== PC 18:2_15:0 ==

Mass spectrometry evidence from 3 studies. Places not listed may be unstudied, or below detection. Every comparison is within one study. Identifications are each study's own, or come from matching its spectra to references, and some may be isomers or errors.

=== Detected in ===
* blood plasma (Mus musculus); 1 study
* blood serum (Mus musculus); 1 study
* feces (Mus musculus); 1 study
* CD8+ T cells (Mus musculus); 1 study

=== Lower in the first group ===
* blood plasma of male C57BL/6 mice | high-fat diet for 10 weeks vs chow diet, both in adult mice | 2.3x (n=10)
* serum of female C57BL/6J mice bearing subcutaneous tumors | low-fiber purified diet vs chow, both with anti-PD-1 | 1.8x (n=8)
* feces of female C57BL/6J mice bearing subcutaneous tumors | grain-based chow vs low-fiber purified diet, both with anti-PD-1 | 13x (n=6)